# creC, Histidine kinase in Pseudomonas aeruginosa

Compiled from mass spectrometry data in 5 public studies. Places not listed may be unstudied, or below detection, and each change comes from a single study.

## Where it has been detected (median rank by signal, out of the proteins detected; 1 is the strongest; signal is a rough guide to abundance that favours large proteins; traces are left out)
• cultured cells: rank 1500 of 3100 (4 studies, 430 to 2300)
• cultured cells (Pseudomonas aeruginosa with Pseudomonas phage WCHPA-P1): rank 1700 of 3400 (1 study)
• cultured cells (Pseudomonas aeruginosa with Pseudomonas phage phiKZ): rank 2200 of 3300 (1 study)